**FAM241A (Uncharacterized protein FAM241A) in Homo sapiens**

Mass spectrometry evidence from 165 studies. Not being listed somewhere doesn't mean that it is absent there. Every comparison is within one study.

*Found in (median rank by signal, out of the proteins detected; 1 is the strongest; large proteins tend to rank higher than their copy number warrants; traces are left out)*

* 143B cells	rank 1200 of 4500 (1 study)
* endothelial colony forming cells	rank 1600 of 8300 (1 study)
* temporal artery	rank 1300 of 4200 (1 study)
* peripheral blood leukemia cells	rank 1600 of 5800 (1 study)
* kidney endothelial cells	rank 2100 of 8500 (1 study)
* cardiac endothelial cells	rank 2200 of 8400 (1 study)
* brain endothelial cells	rank 2300 of 8500 (1 study)
* lung endothelial cells	rank 2300 of 8500 (1 study)
* aortic endothelial cells	rank 2400 of 8600 (1 study)
* liver endothelial cells	rank 2500 of 8400 (1 study)
* blood outgrowth endothelial cells	rank 2500 of 8300 (1 study)
* occipital artery	rank 1800 of 4200 (1 study)
* JJN-3 cells	rank 2800 of 8400 (1 study)
* CD4+ CAR-T cells	rank 2300 of 5100 (1 study)
* COR-L24 cells	rank 3300 of 8500 (1 study)
* CD4+ T cells	rank 3200 of 7700 (2 studies, 1400 to 5000)
* HUVEC	rank 3200 of 7500 (2 studies, 2400 to 3900)
* SUM159PT cells	rank 2800 of 5600 (2 studies, 2700 to 2900)
* Merkel cell carcinoma xenograft tumor (Homo sapiens with Mus musculus)	rank 4000 of 11000 (1 study)
* colon cancer cells	rank 3000 of 6100 (1 study)
* Huh7 cells	rank 3500 of 7800 (2 studies, 2000 to 4900)
* ERα-CALUX cells	rank 2700 of 4700 (1 study)
* A673 cells	rank 3200 of 6300 (1 study)
* MEG-01 cells	rank 3400 of 7300 (2 studies, 2100 to 4800)
* BLM cells	rank 3600 of 7700 (1 study)
* T2 cells	rank 2900 of 4700 (1 study)
* liver sinusoidal endothelial cells	rank 3500 of 6800 (1 study)
* RD cells	rank 3700 of 7700 (2 studies, 2300 to 5200)
* NCI-H929 cells	rank 3900 of 8500 (1 study)
* HEK293 cells	rank 3700 of 7500 (17 studies, middle half 3400 to 4200)
* umbilical vein endothelial cells	rank 3400 of 6200 (2 studies, 2800 to 4000)
* mobilized peripheral blood CD34+ cells	rank 4000 of 8300 (1 study)
* brain microvascular endothelial cells	rank 3600 of 6500 (2 studies, 3500 to 3700)
* peripheral blood mononuclear cells	rank 3700 of 6600 (1 study)
* RKO cells	rank 3900 of 7400 (1 study)
* BT-474 cells	rank 4000 of 7700 (2 studies, 2600 to 5300)
* T47D cells	rank 3400 of 5600 (1 study)
* placenta barrier model	rank 3800 of 7000 (1 study)
* fibroblasts	rank 3600 of 6200 (2 studies, 2000 to 5300)
* coronary artery endothelial cells	rank 3200 of 4800 (1 study)
* U2OS cells	rank 4200 of 8100 (4 studies, 2200 to 5700)
* thoracic aorta	rank 3800 of 6800 (1 study)
* HEK293 Flp-In cells	rank 4300 of 8400 (1 study)
* MDA-MB-231 cells	rank 4100 of 7500 (4 studies, 3700 to 6400)
* NCI-H1975 cells	rank 4200 of 7900 (1 study)
* dermal lymphatic endothelial cells	rank 3200 of 4600 (1 study)
* MCF10A cells	rank 4000 of 6800 (4 studies, 2700 to 4800)
* MCF7 cells	rank 4200 of 7400 (6 studies, 3900 to 4600)
* left ventricle	rank 4000 of 6700 (2 studies, 3900 to 4100)
* MDA-MB-231-LM2 cells	rank 3700 of 5600 (1 study)
* HT-1080 cells	rank 4700 of 8500 (2 studies, 4400 to 4900)
* iPSC-derived macrophages	rank 4800 of 9100 (1 study)
* HepG2 cells	rank 4600 of 8200 (6 studies, 3100 to 6100)
* MV4-11 cells	rank 4300 of 7000 (2 studies, 4200 to 4300)
* N/TERT-1 keratinocytes	rank 4200 of 6900 (1 study)
* LNCaP cells	rank 4500 of 7700 (2 studies, 4400 to 4600)
* T-REx-293 cells	rank 4300 of 7100 (2 studies, 2800 to 5800)
* EA.hy926 cells	rank 4600 of 7900 (2 studies, 4500 to 4600)
* MDA-MB-468 cells	rank 5400 of 11000 (1 study)
* leukemic stem/progenitor cells	rank 4600 of 7800 (1 study)
* OECM-1 cells	rank 4300 of 6700 (1 study)
* SK-N-BE(2) cells	rank 4500 of 7600 (1 study)
* PC-3 cells	rank 4800 of 8300 (2 studies, 4600 to 4900)
* NCI-H660 cells	rank 5100 of 9500 (1 study)
* skin organoid epidermis	rank 4500 of 7100 (1 study)
* cholangiocytes	rank 4600 of 7500 (1 study)
* SET-2 cells	rank 4100 of 5900 (1 study)
* iPSC-derived dopaminergic neurons	rank 5100 of 8800 (1 study)
* PANC-1 cells	rank 5000 of 8400 (1 study)
* HCT116 cells	rank 4800 of 7400 (3 studies, 4700 to 6000)
* HEK293T cells	rank 5000 of 8000 (6 studies, 2000 to 5500)
* THP-1 cells	rank 4500 of 6400 (1 study)
* HFFF2 cells (Homo sapiens with Human betaherpesvirus 5)	rank 4600 of 6800 (1 study)
* mammary xenograft tumor (Homo sapiens with Mus musculus)	rank 5100 of 8100 (1 study)
* sperm	rank 4700 of 6800 (2 studies, 3400 to 5900)
* K562 cells	rank 4900 of 7600 (4 studies, 3500 to 5400)
* prostate cancer cells	rank 5200 of 8400 (2 studies, 4200 to 6200)
* A431 cells	rank 5100 of 7900 (1 study)
* HT-29 cells	rank 5600 of 9400 (2 studies, 5600 to 5700)
* SK-MEL-147 cells	rank 5200 of 8000 (1 study)
* LM2 cells	rank 5100 of 7400 (1 study)
* LPS141 cells	rank 5400 of 8200 (1 study)
* HMy2.C1R cells	rank 5300 of 7700 (1 study)
* KYSE-270 cells	rank 5500 of 8300 (1 study)
* HAP1 cells	rank 5700 of 9000 (2 studies, 5600 to 5900)
* NCI-H2030 cells	rank 5500 of 7900 (1 study)
* cultured cancer cells	rank 5700 of 8300 (1 study)
* SK-MEL-28 cells	rank 6900 of 11000 (1 study)
* LS180 cells	rank 7300 of 11000 (1 study)

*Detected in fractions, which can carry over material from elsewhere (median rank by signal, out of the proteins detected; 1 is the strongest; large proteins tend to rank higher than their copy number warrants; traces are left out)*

* P493-6 cells, membranes	rank 500 of 2700 (1 study)
* umbilical vein endothelial cells, mitochondria	rank 870 of 2900 (1 study)
* NLF cells, plasma membrane	rank 1200 of 4300 (1 study)

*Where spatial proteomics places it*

* endoplasmic reticulum	Flp-In 293 cells, HEK293 cells, SGBS adipocytes
* endoplasmic reticulum membrane	HEK293 cells

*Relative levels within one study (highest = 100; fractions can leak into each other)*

* autonomic ganglia cancer cell lines 100, upper aerodigestive tract cancer cell lines 65, thyroid cancer cells 58, urinary tract cancer cells 57, down to kidney cancer cell lines 12
* HCC70 cells 100, HCC1937 cells 90, HCC1187 cells 86, MCF7 cells 82, down to HCC1954 cells 39
* MCF7 cells 100, HCC1419 cells 94, HCC38 cells 43, MDA-MB-157 cells 38, down to CAL-51 cells 24
* SUM185PE cells 100, MDA-MB-453 cells 89, HCC1937 cells 31, MDA-MB-468 cells 22, down to HCC2157 cells 16
* SUP-B15 cells 100, 697 cells 95, HAL-01 cells 74, NALM-6 cells 74, down to MOLT-13 cells 6
* COR-L24 cells 100, KYSE-270 cells 24, SU.86.86 cells 20
* HuH-1 cells 100, SNU-387 cells 87, HepG2 cells 71, HLE cells 63, down to PH5CH hepatocytes 27
* MCF7 cells 100, BLM cells 70, NCI-H1975 cells 52, K562 cells 35, down to SK-MEL-2 cells 8
* HuH-1 cells 100, SNU-387 cells 85, HepG2 cells 70, HLE cells 63, down to PH5CH cells 27
* fractions of HEK293T cells: REEP5-positive ER membrane vesicles 100, microsomes 14, whole 5
* fractions of HEK293T cells: SEC61b-positive ER membrane vesicles 100, microsomes 15, whole 6
* fractions of MDA-MB-231 cells: motile vesicles 100, large extracellular vesicles 56, blebbisomes 23

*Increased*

* osteogenic induction for 14 days vs growth medium (day 0), mock control cells [human ASC/TERT1 adipose-derived mesenchymal stem cells carrying an empty vector]: 3.8x (n=3)
* adipogenic differentiation (14 days) vs undifferentiated [human bone marrow-derived mesenchymal stromal cells expanded in culture]: quantified only in Adipocytes (n=5)
* Torin plus ATR inhibitor vs Torin alone [cultured human cells (FamC set)]: 1.4x (n=4)
* rosiglitazone vs solvent control [adipocytes differentiated in culture from stromal vascular fraction cells of human subcutaneous adipose tissue]: 1.9x (n=7)
* 5 µM FRB44 vs untreated [patient-derived GNS166 glioma stem cells cultured as adherent neural stem cell cultures]: 2.5x (n=4)
* 5 µM FRB56 vs untreated [patient-derived GNS166 glioma stem cells cultured as adherent neural stem cell cultures]: 2.3x (n=4)
* AAV5 triple transfection (72 h) vs mock transfection [human FreeStyle 293-F (HEK293) suspension cells]: 2.3x (n=3)
* HA-tagged Orf9b expression vs mock, in TOM70 knockdown cells [human HEK293 cells grown on galactose medium]: quantified only in KD Orf9b (n=4)
* hypoxia (1% O2, 1 week) vs normoxia (21% O2) [human HEK293 wild-type cells]: 1.7x (n=3)
* cPDS vs untreated [human HEK293T cells]: 1.9x (n=5)
* PHD2 and GSTP1 double knockout vs control [human HT29 colorectal cancer cells]: 1.6x (n=3)
* 25 µM mitragynine (24 h) vs DMSO vehicle [human HT-29 colorectal adenocarcinoma cells]: 1.6x (n=5)
* 50 µM mitragynine (24 h) vs DMSO vehicle [human HT-29 colorectal adenocarcinoma cells]: 2.7x (n=5)
* replicative senescent vs proliferative [total lysate of human IMR90 lung fibroblasts]: 2.2x (n=4)
* hydrogen peroxide (2 h, lysed 24 h later) vs untreated [proliferative early-passage human IMR90 lung fibroblasts]: 2x (n=3)
* day 7 of neuronal induction vs undifferentiated iPSCs [human iPSC-derived cells carrying doxycycline-inducible NGN2, cultured feeder-free]: quantified only in Day 7 neurons (n=3)
* day 14 of neuronal induction vs undifferentiated iPSCs [human iPSC-derived cells carrying doxycycline-inducible NGN2, cultured feeder-free]: quantified only in Day 14 neurons (n=3)
* PUM2 siRNA vs non-targeting siRNA [human KGN granulosa tumor cells]: 2.4x (n=3)
* differentiation day 4 (96 h) vs proliferating myoblasts (day -1) [immortalized human KM155C25 skeletal muscle satellite cells]: 1.3x (n=3)
* CL1-5 cell line vs CL1-0 cell line [membrane proteins from human lung adenocarcinoma cell lines]: quantified only in CL1-5 (n=3)
* long-term estrogen-deprived (LTED) vs parental, both serum-starved and unstimulated [human MCF7 breast cancer cells]: 3.8x (n=3)
* tamoxifen-resistant (TAMR) vs parental, both serum-starved and unstimulated [human MCF7 breast cancer cells]: 1.8x (n=3)
* long-term estrogen-deprived (LTED) cells in their own estrogen-free medium vs parental cells in normal medium [human MCF7 breast cancer cells]: 3.3x (n=3)
* tamoxifen-resistant (TAMR) cells with 4-hydroxytamoxifen vs parental cells in normal medium [human MCF7 breast cancer cells]: 1.6x (n=3)
* long-term estrogen deprivation vs parental regular medium [human MCF7 breast cancer cells]: 3.5x (n=3)
* IFN-γ (48 h) vs no IFN-γ, both with PTP4A1 siRNA [human NCI-H1944 lung adenocarcinoma cells]: 1.4x (n=3)
* EZH2 inhibitor vs DMSO [human OCI-Ly8 diffuse large B cell lymphoma cells]: 1.7x (n=4)
* DOT1L inhibitor plus EZH2 inhibitor vs DMSO [human OCI-Ly8 diffuse large B cell lymphoma cells]: 1.5x (n=4)
* 5 uM brequinar (7 days) vs DMSO [human PaTu-8902 pancreatic cancer cells]: 1.9x (n=3)
* doxycycline-induced EWSR1-FLI1 knockdown vs untreated [human RD-ES Ewing sarcoma cells with doxycycline-inducible EWSR1-FLI1 shRNA]: 1.6x (n=3)
* rosiglitazone vs DMSO (8 days) [in vitro differentiated human SGBS adipocytes]: 2x (n=3)
* 10 µM TBBPS vs DMSO (8 days) [in vitro differentiated human SGBS adipocytes]: 1.7x (n=4)
* differentiation for 10 days vs undifferentiated, wild type [human SH-SY5Y neuroblastoma cells]: 3x (n=3)

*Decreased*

* 22Rv1 prostate cancer cells vs benign RWPE-1 cells, both in MEM [human 22Rv1 prostate cancer cells vs human RWPE-1 benign prostate epithelial cells]: quantified only in RWPE-1 MEM (n=3)
* BRAF-inhibitor-resistant A375R vs parental A375, both DMSO-treated [BRAF-inhibitor-resistant human A375R melanoma cells selected with PLX4032 vs human A375 melanoma cells]: 2x (n=4)
* gefitinib (48 h) vs untreated, both with BCL6 siRNA [human A431 epidermoid carcinoma cells]: 1.4x (n=3)
* bleomycin (60 ug/mL, 72 h) vs DMSO control [human A549 lung adenocarcinoma cells]: 1.5x (n=5)
* influenza A virus infection (18 h) vs mock [human A549 cells]: quantified only in mock (n=3)
* TGS1 knockdown vs control shRNA [human acute myeloid leukaemia cells]: 1.7x (n=3)
* 3D culture vs 2D culture [human C3A hepatocellular carcinoma cells]: 2x (n=3)
* SARS-CoV-2 infection (24 h) vs mock [human Calu-3 cells]: 1.3x (n=3)
* Torin vs DMSO [cultured human cells (FamC set)]: 1.5x (n=4)
* TM9SF2 knockdown vs non-targeting shRNA control [human H460 lung cancer cells]: 1.8x (n=3)
* gefitinib-resistant HCC827/GR vs parental HCC827 [human HCC827 lung adenocarcinoma cells]: 2.8x (n=3)
* iPSC 201B7 vs parental dermal fibroblasts [human induced pluripotent stem cells 201B7 vs human dermal fibroblasts HDF1388 in culture]: quantified only in Fibroblasts (n=3)
* CDS2 knockout vs control sgRNA [human K562 leukemia cells]: 1.7x (n=4)
* MYLIP knockdown vs non-targeting control [lysosomes isolated by Lyso-IP from human K562 CRISPRi cells (total lysosomal extract)]: 1.5x (n=3)
* 10 nM R1881 vs ethanol vehicle [human LNCaP cells grown in charcoal-stripped serum medium]: 1.9x (n=3)
* large cell neuroendocrine carcinoma vs adenocarcinoma [early-stage non-small cell lung cancer tumours]: 1.3x (n=10)
* TGF-β1 (10 days) vs untreated [human MCF10A cells]: 1.7x (n=2)
* KANSL2 overexpression vs empty-vector control [human NCI-H929 multiple myeloma cells]: 1.4x (n=4)
* EZH2 inhibitor vs DMSO [human OCI-Ly18 diffuse large B cell lymphoma cells]: 1.9x (n=4)
* DOT1L inhibitor plus EZH2 inhibitor vs DMSO [human OCI-Ly18 diffuse large B cell lymphoma cells]: 1.8x (n=4)
* STAU1 knockdown vs control [human RD embryonal rhabdomyosarcoma cells]: quantified only in Control (n=3)
* SW620 vs SW480 cells [human SW620 colorectal adenocarcinoma cells vs human SW480 colorectal adenocarcinoma cells]: 1.5x (n=3)
* etoposide-resistant WERI-ETOR vs parental WERI-RB1 [human WERI-RB1 retinoblastoma cells]: quantified only in WERI-RB1 (n=5)

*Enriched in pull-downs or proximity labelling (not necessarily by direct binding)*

* SLC4A2 pull-down vs GFP alone [StrepTactin pull-downs from doxycycline-induced human HEK 293 cells overexpressing a Strep-HA-tagged bait]: quantified only in SLC4A2 (n=2)
* GPER1-APEX2 proximity labelling vs APEX2-NES control [streptavidin pull-downs of biotinylated proteins from human HEK293T cells transiently expressing APEX2 fusion proteins]: 3.9x (n=3)
* GPER1-APEX2 with estradiol vs APEX2-NES control [streptavidin pull-downs of biotinylated proteins from human HEK293T cells transiently expressing APEX2 fusion proteins]: 3.8x (n=3)
* ER-tag anti-HA IP vs control-tag IP [human HEK293T cells expressing EMC3-mScarlet epitope-tag constructs]: quantified only in ER IP (n=3)

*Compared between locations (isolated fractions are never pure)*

* membrane/organelle fraction vs cytosol, resting cells [Homo sapiens CD4+ T cells]: 14x higher (n=3)
* immortalized HCMEC/D3 cells vs primary HBMVEC [Homo sapiens]: 3.1x lower (n=3)
* HepG2 cells vs PH5CH hepatocytes [Homo sapiens]: 2.5x higher (n=3)
* MoVes vs small EVs [extracellular vesicles from human MDA-MB-231 breast cancer cells]: quantified only in MoVes (n=3)